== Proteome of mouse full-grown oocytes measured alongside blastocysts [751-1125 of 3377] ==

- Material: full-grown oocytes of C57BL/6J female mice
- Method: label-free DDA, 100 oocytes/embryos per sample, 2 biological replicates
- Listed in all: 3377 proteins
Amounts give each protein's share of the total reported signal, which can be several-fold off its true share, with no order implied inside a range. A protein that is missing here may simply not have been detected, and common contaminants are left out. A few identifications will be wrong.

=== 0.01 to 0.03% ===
Aladin (Aaas); Alanyl-tRNA editing protein Aarsd1 (Aarsd1); ATP-binding cassette sub-family D member 3 (Abcd3); ATP-citrate synthase (Acly); Acyl-coenzyme A thioesterase 8 (Acot8); Alpha-centractin (Actr1a); Disintegrin and metalloproteinase domain-containing protein 10 (Adam10); ADP-dependent glucokinase (Adpgk); Aldose reductase-related protein 2 (Akr1b8); Anoctamin-10 (Ano10); MICOS complex subunit Mic26 (Apoo); E3 ubiquitin-protein ligase ARIH1 (Arih1); Actin-related protein 2/3 complex subunit 3 (Arpc3); Ankyrin repeat, SAM and basic leucine zipper domain-containing protein 1 (Asz1); Bifunctional purine biosynthesis protein ATIC (Atic); Sodium/potassium-transporting ATPase subunit beta-3 (Atp1b3); ATP synthase F(1) complex subunit gamma, mitochondrial (Atp5f1c); ATP synthase peripheral stalk subunit F6, mitochondrial (Atp5pf); V-type proton ATPase subunit F (Atp6v1f).
V-type proton ATPase subunit H (Atp6v1h); Bleomycin hydrolase (Blmh); 3'(2'),5'-bisphosphate nucleotidase 1 (Bpnt1); Seipin (Bscl2); Calcium/calmodulin-dependent protein kinase type II subunit gamma (Camk2g); Cysteine--tRNA ligase, cytoplasmic (Cars1); Carbonyl reductase [NADPH] 1 (Cbr1); Coiled-coil domain-containing protein 6 (Ccdc6); Complement decay-accelerating factor, GPI-anchored (Cd55); Cingulin (Cgn); MICOS complex subunit Mic19 (Chchd3); MICOS complex subunit Mic25 (Chchd6); Charged multivesicular body protein 2a (Chmp2a); Charged multivesicular body protein 4b (Chmp4b); Probable cytosolic iron-sulfur protein assembly protein CIAO1 (Ciao1); Cytosolic iron-sulfur assembly component 2B (Ciao2b); Protein CIP2A (Cip2a); Putative lipid scramblase CLPTM1 (Clptm1); Clathrin light chain A (Clta).
Clathrin light chain B (Cltb); Citramalyl-CoA lyase, mitochondrial (Clybl); Protein canopy homolog 4 (Cnpy4); Bifunctional coenzyme A synthase (Coasy); Coatomer subunit gamma-2 (Copg2); Carboxypeptidase A1 (Cpa1); Cysteine-rich protein 2 (Crip2); Cold shock domain-containing protein E1 (Csde1); Cysteine and glycine-rich protein 1 (Csrp1); Catenin alpha-1 (Ctnna1); Cathepsin D (Ctsd); CXXC motif containing zinc binding protein (Czib); Aspartate--tRNA ligase, cytoplasmic (Dars1); Acyl-CoA-binding protein (Dbi); Dynactin subunit 1 (Dctn1); Dynactin subunit 2 (Dctn2); Dihydrofolate reductase (Dhfr); DnaJ homolog subfamily C member 9 (Dnajc9); Dynamin-2 (Dnm2).
Cytoplasmic dynein 1 light intermediate chain 1 (Dync1li1); Enoyl-CoA delta isomerase 1, mitochondrial (Eci1); 116 kDa U5 small nuclear ribonucleoprotein component (Eftud2); EH domain-containing protein 4 (Ehd4); Eukaryotic translation initiation factor 1A, X-chromosomal (Eif1ax); Eukaryotic translation initiation factor 1b (Eif1b); Eukaryotic translation initiation factor 3 subunit I (Eif3i); Eukaryotic translation initiation factor 3 subunit M (Eif3m); Eukaryotic translation initiation factor 4B (Eif4b); Eukaryotic translation initiation factor 4 gamma 2 (Eif4g2); ELMO domain-containing protein 2 (Elmod2); Eukaryotic peptide chain release factor subunit 1 (Etf1); Persulfide dioxygenase ETHE1, mitochondrial (Ethe1); Fatty-acid amide hydrolase 1 (Faah); Pre-mRNA 3'-end-processing factor FIP1 (Fip1l1); Peptidyl-prolyl cis-trans isomerase FKBP1A (Fkbp1a); Fascin (Fscn1); GRIP and coiled-coil domain-containing protein 2 (Gcc2); Stalled ribosome sensor GCN1 (Gcn1).
Rab GDP dissociation inhibitor alpha (Gdi1); Guanine nucleotide-binding protein G(s) subunit alpha isoforms short (Gnas); Guanine nucleotide-binding protein G(I)/G(S)/G(O) subunit gamma-12 (Gng12); Glutathione peroxidase 1 (Gpx1); Histone H2B type 1-C/E/G (H2bc4/H2bc18/H2bc9/…); High mobility group protein B2 (Hmgb2); Heterogeneous nuclear ribonucleoprotein L (Hnrnpl); 3 beta-hydroxysteroid dehydrogenase/Delta 5-->4-isomerase type 1 (Hsd3b1); Heat shock-related 70 kDa protein 2 (Hspa2); Isoamyl acetate-hydrolyzing esterase 1 homolog (Iah1); Cation-independent mannose-6-phosphate receptor (Igf2r); Importin-7 (Ipo7); Integrin beta-1 (Itgb1); Inositol 1,4,5-trisphosphate-gated calcium channel ITPR1 (Itpr1); E3 ubiquitin-protein ligase KCMF1 (Kcmf1); Kinesin-like protein KIF23 (Kif23); Mast/stem cell growth factor receptor Kit (Kit); Kinetochore-associated protein 1 (Kntc1); Importin subunit alpha-8 (Kpna7).
Probable D-lactate dehydrogenase, mitochondrial (Ldhd); Phospholysine phosphohistidine inorganic pyrophosphate phosphatase (Lhpp); Prelamin-A/C (Lmna); Mesencephalic astrocyte-derived neurotrophic factor (Manf); Dual specificity mitogen-activated protein kinase kinase 2 (Map2k2); Dual specificity mitogen-activated protein kinase kinase 4 (Map2k4); NADP-dependent malic enzyme (Me1); Male-enhanced antigen 1 (Mea1); Methionine aminopeptidase 2 (Metap2); MICOS complex subunit MIC13 (Micos13); Calcium uptake protein 1, mitochondrial (Micu1); Calcium uptake protein 2, mitochondrial (Micu2); S-methyl-5'-thioadenosine phosphorylase (Mtap); Monofunctional C1-tetrahydrofolate synthase, mitochondrial (Mthfd1l); Myotrophin (Mtpn); Microtubule-associated tumor suppressor 1 homolog (Mtus1); c-Myc-binding protein (Mycbp); N-alpha-acetyltransferase 16, NatA auxiliary subunit (Naa16); Neutral cholesterol ester hydrolase 1 (Nceh1).
Nucleoporin NDC1 (Ndc1); NADH dehydrogenase [ubiquinone] flavoprotein 1, mitochondrial (Ndufv1); Cysteine desulfurase (Nfs1); Protein NipSnap homolog 1 (Nipsnap1); Nucleoside diphosphate kinase B (Nme2); BOS complex subunit NOMO1 (Nomo1); NOP protein chaperone 1 (Nopchap1); Nuclear protein localization protein 4 homolog (Nploc4); Nucleophosmin (Npm1); NEDD8 ultimate buster 1 (Nub1); Ornithine aminotransferase, mitochondrial (Oat); Oxysterol-binding protein 1 (Osbp); Osteoclast-stimulating factor 1 (Ostf1); Bifunctional phosphoribosylaminoimidazole carboxylase/phosphoribosylaminoimidazole succinocarboxamide synthetase (Paics); Serine/threonine-protein kinase PAK 1 (Pak1); PDZ and LIM domain protein 1 (Pdlim1); 3-phosphoinositide-dependent protein kinase 1 (Pdpk1); Peroxisomal membrane protein PEX14 (Pex14); Prefoldin subunit 1 (Pfdn1).
6-phosphogluconate dehydrogenase, decarboxylating (Pgd); Glycerol-3-phosphate phosphatase (Pgp); 14 kDa phosphohistidine phosphatase (Phpt1); Phosphatidylinositol 4-kinase type 2-alpha (Pi4k2a); Phosphatidylinositol 4,5-bisphosphate 3-kinase catalytic subunit delta isoform (Pik3cd); Phosphoinositide 3-kinase regulatory subunit 4 (Pik3r4); Peptidyl-prolyl cis-trans isomerase D (Ppid); Serine/threonine-protein phosphatase 5 (Ppp5c); Peroxiredoxin-6 (Prdx6); Protein kinase C delta type (Prkcd); Protein PRRC2C (Prrc2c); Proteasome subunit alpha type-1 (Psma1); Proteasome subunit alpha type-2 (Psma2); Proteasome subunit alpha type-3 (Psma3); Proteasome subunit alpha type-4 (Psma4); Proteasome subunit beta type-5 (Psmb5); Proteasome subunit beta type-6 (Psmb6); 26S proteasome non-ATPase regulatory subunit 13 (Psmd13); 26S proteasome non-ATPase regulatory subunit 4 (Psmd4).
26S proteasome non-ATPase regulatory subunit 6 (Psmd6); 26S proteasome non-ATPase regulatory subunit 7 (Psmd7); Tyrosine-protein phosphatase non-receptor type 11 (Ptpn11); RNA-binding protein 38 (Rbm38/Rbm24); Retinol dehydrogenase 11 (Rdh11); Replication factor C subunit 4 (Rfc4); Mitochondrial Rho GTPase 2 (Rhot2); Large ribosomal subunit protein uL16 (Rpl10); Large ribosomal subunit protein uL5 (Rpl11); Large ribosomal subunit protein eL13 (Rpl13); Large ribosomal subunit protein eL14 (Rpl14); Large ribosomal subunit protein eL15 (Rpl15); Large ribosomal subunit protein eL18 (Rpl18); Large ribosomal subunit protein eL19 (Rpl19); Large ribosomal subunit protein uL14 (Rpl23); Large ribosomal subunit protein eL27 (Rpl27); Large ribosomal subunit protein eL31 (Rpl31); Small ribosomal subunit protein eS10 (Rps10); Small ribosomal subunit protein uS9 (Rps16).
Small ribosomal subunit protein uS13 (Rps18); Small ribosomal subunit protein uS10 (Rps20); Small ribosomal subunit protein eS21 (Rps21); Small ribosomal subunit protein eS25 (Rps25); Small ribosomal subunit protein eS27 (Rps27); Small ribosomal subunit protein uS7 (Rps5); Reticulon-4 (Rtn4); RNA transcription, translation and transport factor protein (RTRAF); Stromal cell-derived factor 2-like protein 1 (Sdf2l1); Succinate dehydrogenase [ubiquinone] iron-sulfur subunit, mitochondrial (Sdhb); Vesicle-trafficking protein SEC22b (Sec22b); Protein transport protein Sec23A (Sec23a); Septin-11 (Septin11); Splicing factor 3B subunit 3 (Sf3b3); SH3 domain-containing kinase-binding protein 1 (Sh3kbp1); Mitochondrial ornithine transporter 1 (Slc25a15); ADP/ATP translocase 1 (Slc25a4); Sorting nexin-12 (Snx12); Superoxide dismutase [Mn], mitochondrial (Sod2).
Spectrin beta chain, non-erythrocytic 1 (Sptbn1); Serine/arginine repetitive matrix protein 2 (Srrm2); Syntaxin-12 (Stx12); Syntaxin-5 (Stx5); Succinate--CoA ligase [ADP-forming] subunit beta, mitochondrial (Sucla2); FACT complex subunit SPT16 (Supt16h); Surfeit locus protein 4 (Surf4); Synaptophysin-like protein 1 (Sypl1); Tubulin-specific chaperone D (Tbcd); Tudor domain-containing protein 1 (Tdrd1); Teneurin-4 (Tenm4); Talin-1 (Tln1); Tropomyosin alpha-3 chain (Tpm3); E3 ubiquitin-protein ligase TRIP12 (Trip12); Elongation factor Ts, mitochondrial (Tsfm); Translin (Tsn); Tubulin--tyrosine ligase-like protein 12 (Ttll12); Ubiquitin-associated protein 2 (Ubap2); NEDD8-conjugating enzyme Ubc12 (Ube2m).
Vesicle-associated membrane protein 3 (Vamp3); Vinculin (Vcl); Vacuolar protein sorting-associated protein 29 (Vps29); WD repeat domain phosphoinositide-interacting protein 2 (Wipi2); Serine/threonine-protein kinase WNK2 (Wnk2).

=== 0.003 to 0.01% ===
Active breakpoint cluster region-related protein (Abr); Short-chain specific acyl-CoA dehydrogenase, mitochondrial (Acads); Short/branched chain specific acyl-CoA dehydrogenase, mitochondrial (Acadsb); Cytosolic acyl coenzyme A thioester hydrolase (Acot7); Putative adenosylhomocysteinase 3 (Ahcyl2); UDP-N-acetylglucosamine transferase subunit ALG13 (Alg13); Rabankyrin-5 (Ankfy1); AP-1 complex subunit mu-1 (Ap1m1); AP-2 complex subunit alpha-1 (Ap2a1); AP-2 complex subunit alpha-2 (Ap2a2); AP-2 complex subunit mu (Ap2m1); ADP-ribosylation factor-like protein 3 (Arl3).
Armadillo repeat-containing protein 10 (Armc10); Outer mitochondrial transmembrane helix translocase (Atad1); Plasma membrane calcium-transporting ATPase 1 (Atp2b1); V-type proton ATPase subunit S1 (Atp6ap1); Renin receptor (Atp6ap2); V-type proton ATPase subunit E 1 (Atp6v1e1); V-type proton ATPase subunit G 1 (Atp6v1g1); Carbonic anhydrase 14 (Ca14); CD81 antigen (Cd81); Citron Rho-interacting kinase (Cit); UMP-CMP kinase (Cmpk1); CCR4-NOT transcription complex subunit 9 (Cnot9).
Coronin-1B (Coro1b); Cytochrome c oxidase subunit 5B, mitochondrial (Cox5b); Copine-3 (Cpne3); Casein kinase II subunit alpha (Csnk2a1); Src substrate cortactin (Cttn); Cullin-2 (Cul2); Cytochrome c, somatic (Cycs); ATP-dependent RNA helicase DDX39A (Ddx39a); DnaJ homolog subfamily B member 6 (Dnajb6); Developmental pluripotency-associated protein 3 (Dppa3); Dynein light chain roadblock-type 1 (Dynlrb1); Selenocysteine-specific elongation factor (Eefsec).
Eukaryotic translation initiation factor 3 subunit C (Eif3c); Eukaryotic translation initiation factor 3 subunit D (Eif3d); Eukaryotic translation initiation factor 3 subunit F (Eif3f); Eukaryotic translation initiation factor 3 subunit G (Eif3g); Eukaryotic translation initiation factor 3 subunit K (Eif3k); Eukaryotic translation initiation factor 4E (Eif4e); Epidermal growth factor receptor substrate 15-like 1 (Eps15l1); Epidermal growth factor receptor kinase substrate 8 (Eps8); Endoplasmic reticulum resident protein 44 (Erp44); Separin (Espl1); Fructose-1,6-bisphosphatase isozyme 2 (Fbp2); F-box only protein 7 (Fbxo7).
Fermitin family homolog 2 (Fermt2); FHF complex subunit HOOK-interacting protein 1A (Fhip1a); Ferritin light chain 1 (Ftl1); Far upstream element-binding protein 1 (Fubp1); Guanine nucleotide-binding protein G(i) subunit alpha-3 (Gnai3); Golgin subfamily A member 2 (Golga2); Golgi membrane protein 1 (Golm1); Histone H2AX (H2ax); Hydroxyacyl-coenzyme A dehydrogenase, mitochondrial (Hadh); Protein Hikeshi (Hikeshi); Heterogeneous nuclear ribonucleoprotein M (Hnrnpm); Hydroxysteroid dehydrogenase-like protein 2 (Hsdl2).
Isoleucine--tRNA ligase, mitochondrial (Iars2); Insulin-degrading enzyme (Ide); Interferon-induced transmembrane protein 3 (Ifitm3); IST1 homolog (Ist1); Integrin alpha-6 (Itga6); KH homology domain-containing protein 1C (Khdc1c/Khdc1a); Kinesin-like protein KIF14 (Kif14); La-related protein 4B (Larp4b); L-lactate dehydrogenase A chain (Ldha); Lysophosphatidylcholine acyltransferase 1 (Lpcat1); U6 snRNA-associated Sm-like protein LSm5 (Lsm5); U6 snRNA-associated Sm-like protein LSm7 (Lsm7).
S-adenosylmethionine synthase isoform type-2 (Mat2a); DNA replication licensing factor MCM3 (Mcm3); Lactadherin (Mfge8); Ubiquitin carboxyl-terminal hydrolase MINDY-1 (Mindy1); Malonyl-CoA decarboxylase, mitochondrial (Mlycd); Myosin phosphatase Rho-interacting protein (Mprip); Unconventional myosin-IXa (Myo9a); N-acetylated-alpha-linked acidic dipeptidase 2 (Naalad2); NAD kinase 2, mitochondrial (Nadk2); SH2/SH3 adapter protein Nck1 (Nck1); Protein NDRG4 (Ndrg4); NADH dehydrogenase [ubiquinone] 1 alpha subcomplex subunit 10, mitochondrial (Ndufa10).
NADH dehydrogenase [ubiquinone] 1 alpha subcomplex subunit 9, mitochondrial (Ndufa9); NADH dehydrogenase [ubiquinone] 1 beta subcomplex subunit 10 (Ndufb10); NADH dehydrogenase [ubiquinone] iron-sulfur protein 2, mitochondrial (Ndufs2); Adaptin ear-binding coat-associated protein 2 (Necap2); Nuclear receptor-binding protein (Nrbp1); RNA cytosine C(5)-methyltransferase NSUN2 (Nsun2); Cytosolic purine 5'-nucleotidase (Nt5c2); Nuclear pore complex protein Nup98-Nup96 (Nup98); OCIA domain-containing protein 1 (Ociad1); Protein OS-9 (Os9); Oxysterol-binding protein-related protein 8 (Osbpl8); Succinyl-CoA:3-ketoacid coenzyme A transferase 1, mitochondrial (Oxct1).
MLV-related proviral Env polyprotein (P10404); Protein disulfide-isomerase A5 (Pdia5); Peroxisomal targeting signal 1 receptor (Pex5); Phosphoribosylformylglycinamidine synthase (Pfas); GPI-anchor transamidase component PIGS (Pigs); Peptidyl-prolyl cis-trans isomerase NIMA-interacting 1 (Pin1); Phosphatidylinositol transfer protein alpha isoform (Pitpna); Plastin-3 (Pls3); NADPH--cytochrome P450 reductase (Por); Protein phosphatase methylesterase 1 (Ppme1); cAMP-dependent protein kinase type I-alpha regulatory subunit (Prkar1a); cAMP-dependent protein kinase type II-alpha regulatory subunit (Prkar2a).
Pre-mRNA-processing-splicing factor 8 (Prpf8); Proteasome subunit beta type-2 (Psmb2); Proteasome subunit beta type-7 (Psmb7); 26S proteasome non-ATPase regulatory subunit 10 (Psmd10); 26S proteasome non-ATPase regulatory subunit 12 (Psmd12); 26S proteasome non-ATPase regulatory subunit 14 (Psmd14); 26S proteasome non-ATPase regulatory subunit 8 (Psmd8); Proteasome activator complex subunit 3 (Psme3); Ras-related protein Rab-18 (Rab18); Ras-related protein Rab-3A (Rab3a); Ras-related protein Rab-5B (Rab5b); Histone-binding protein RBBP4 (Rbbp4).
Replication protein A 70 kDa DNA-binding subunit (Rpa1); Replication protein A 14 kDa subunit (Rpa3); Large ribosomal subunit protein eL20 (Rpl18a); Large ribosomal subunit protein eL22 (Rpl22); Large ribosomal subunit protein uL24 (Rpl26); Large ribosomal subunit protein uL15 (Rpl27a); Large ribosomal subunit protein eL30 (Rpl30); Small ribosomal subunit protein eS28 (Rps28); Ribosomal protein S6 kinase alpha-1 (Rps6ka1); Ribonucleoside-diphosphate reductase large subunit (Rrm1); Ribonucleoside-diphosphate reductase subunit M2 B (Rrm2b); Sorting and assembly machinery component 50 homolog (Samm50).
Secretory carrier-associated membrane protein 1 (Scamp1); 14-3-3 protein sigma (Sfn); Swi5-dependent recombination DNA repair protein 1 homolog (Sfr1); Endophilin-B2 (Sh3glb2); Nucleotide exchange factor SIL1 (Sil1); Solute carrier family 12 member 9 (Slc12a9); Monocarboxylate transporter 1 (Slc16a1); Spermine synthase (Sms); Sorting nexin-3 (Snx3); Sorting nexin-9 (Snx9); Sperm-associated antigen 1 (Spag1); Sepiapterin reductase (Spr).
Lupus La protein homolog (Ssb); FACT complex subunit SSRP1 (Ssrp1); Dolichyl-diphosphooligosaccharide--protein glycosyltransferase subunit STT3B (Stt3b); E3 ubiquitin-protein ligase CHIP (Stub1); Synaptopodin (Synpo); TAR DNA-binding protein 43 (Tardbp); Threonine--tRNA ligase 1, cytoplasmic (Tars1); Tax1-binding protein 1 homolog (Tax1bp1); Tudor and KH domain-containing protein (Tdrkh); Transmembrane 9 superfamily member 4 (Tm9sf4); TOM1-like protein 2 (Tom1l2); Mitochondrial import receptor subunit TOM70 (Tomm70).
Nucleoprotein TPR (Tpr); Tetratricopeptide repeat protein 1 (Ttc1); Thioredoxin, mitochondrial (Txn2); Ubiquitin-conjugating enzyme E2 variant 2 (Ube2v2); UTP--glucose-1-phosphate uridylyltransferase (Ugp2).